**CMC1 – COX assembly mitochondrial protein in Gallus gallus**

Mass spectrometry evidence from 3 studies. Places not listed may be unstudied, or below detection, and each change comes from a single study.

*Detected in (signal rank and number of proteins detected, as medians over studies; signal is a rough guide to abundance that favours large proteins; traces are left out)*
- liver: no. 1900 of 5300 (1 study)
- chondrogenic micromass culture: no. 2300 of 5900 (1 study)
- brain: no. 3800 of 6300 (1 study)